SAAL1 (Uncharacterized protein), Gallus gallus [R4GIB7]

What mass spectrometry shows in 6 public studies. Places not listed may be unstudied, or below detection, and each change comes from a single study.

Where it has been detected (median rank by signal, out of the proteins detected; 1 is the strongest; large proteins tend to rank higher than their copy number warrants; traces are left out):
- midbrain	no. 1200 of 5800 (1 study)
- brain	no. 2500 of 6300 (1 study)
- DT40 cells	no. 2200 of 4100 (1 study)
- chondrogenic micromass culture	no. 3100 of 5900 (1 study)
- liver	no. 3200 of 5300 (1 study)

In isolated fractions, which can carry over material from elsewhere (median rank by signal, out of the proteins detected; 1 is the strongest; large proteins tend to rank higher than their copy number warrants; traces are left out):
- DT40 cells, chromatin	no. 1400 of 5700 (1 study)

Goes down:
- day 15 vs day 1 of chondrogenic culture [chondrogenic micromass cultures from chicken embryonic limb bud chondroprogenitor cells]: 2.7× (n=3)
- day 6 vs day 1 of chondrogenic culture [chondrogenic micromass cultures from chicken embryonic limb bud chondroprogenitor cells]: 2.1× (n=3)

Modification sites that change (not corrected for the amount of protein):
- S230 phosphorylation (R4GIB7): diapause (cold storage at 16 °C for about a week) vs fresh [chicken embryos (blastoderm)]: 1.7× higher (n=3)
- S230 phosphorylation (R4GIB7): 4 h incubation at 37.8 °C vs diapause [chicken embryos (blastoderm)]: 1.4× lower (n=3)